== PPA4 (Soluble inorganic pyrophosphatase 4), Arabidopsis thaliana ==

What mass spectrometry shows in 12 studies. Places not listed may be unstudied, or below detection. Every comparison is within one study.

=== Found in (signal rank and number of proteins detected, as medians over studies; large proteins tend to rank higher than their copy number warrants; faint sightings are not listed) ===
* cultured cells [no. 1200 of 3500 (3 studies, 460 to 3300)]
* cell suspension culture [no. 2300 of 4800 (1 study)]
* seedling [no. 2700 of 6200 (2 studies, 1800 to 3700)]
* root [no. 3500 of 7600 (3 studies, 3000 to 3600)]
* whole plant [no. 3700 of 7600 (2 studies, 1400 to 5900)]

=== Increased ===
* carbon starvation vs control with carbon — Arabidopsis thaliana Col-0 plants — 9.9× (n=4)
* nitrogen starvation vs control with nitrogen — Arabidopsis thaliana Col-0 plants — 2.3× (n=4)
* nitrogen starvation vs control with nitrogen, in atg5 knockout — Arabidopsis thaliana plants — quantified only in atg5 N starvation (n=4)
* nitrogen starvation vs control with nitrogen, in atg7 knockout — Arabidopsis thaliana plants — 21× (n=4)

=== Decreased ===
* phosphate vs phosphate-starved — Arabidopsis thaliana suspension cell cultures — 2.2× (n=4)
* phosphate vs phosphite — Arabidopsis thaliana suspension cell cultures — 1.7× (n=4)
* 48 h phosphate resupply vs continued phosphate starvation — roots of Arabidopsis thaliana seedlings — 3.5× (n=4)
* 48 h phosphate resupply vs continued phosphate starvation — shoots of Arabidopsis thaliana seedlings — 5.7× (n=4)
* carbon starvation vs control with carbon, in atg5 knockout — Arabidopsis thaliana plants — 2.4× (n=4)
* carbon starvation vs control with carbon, in atg8 nine-gene mutant — Arabidopsis thaliana plants — 1.8× (n=4)
* nitrogen starvation vs control with nitrogen, in atg8 nine-gene mutant — Arabidopsis thaliana plants — 5.6× (n=4)

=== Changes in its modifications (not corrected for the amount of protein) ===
* K10 ubiquitination (K-ε-GG) (Q9LFF9): dexamethasone (10 µM, 6 h, VND7 induction) vs mock, in VND7-VP16-GR line — 10-day-old Arabidopsis thaliana seedlings — quantified only in VND7 DEX (n=4)
* K15 ubiquitination (K-ε-GG) (Q9LFF9): dexamethasone (10 µM, 6 h, VND7 induction) vs mock, in VND7-VP16-GR line — 10-day-old Arabidopsis thaliana seedlings — 6.2× higher (n=4)